Title: Ras-related protein Rab-40C (Rab40c), Mus musculus [Q8VHQ4]

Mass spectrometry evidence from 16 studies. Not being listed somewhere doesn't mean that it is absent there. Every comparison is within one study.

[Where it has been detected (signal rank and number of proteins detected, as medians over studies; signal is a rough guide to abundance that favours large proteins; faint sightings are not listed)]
hippocampus | no. 3700 of 7000 (2 studies, 3300 to 4000)
primary neurons | no. 4400 of 9200 (1 study)
E0771 cells | no. 3700 of 6000 (1 study)
ML-1 cells | no. 4000 of 7100 (1 study)
striatum | no. 4600 of 8800 (1 study)
cortex | no. 4100 of 6700 (1 study)
visceral adipose tissue | no. 5200 of 8700 (1 study)
glomeruli | no. 5500 of 9700 (1 study)
testis | no. 5400 of 8900 (2 studies, 3800 to 6900)
cortical neurons | no. 5300 of 8600 (1 study)
colon epithelial cells | no. 5200 of 7700 (1 study)
subcutaneous adipose tissue | no. 5500 of 8700 (1 study)
BV-2 cells | no. 5500 of 8100 (1 study)
brain | no. 6700 of 9900 (1 study)

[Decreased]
4 weeks vs 1 week of age [brain of C57BL/6J mice]: 2.4× (n=9)
Pkp2 conditional knockout vs control [right ventricle of mice]: 2.2× (n=5)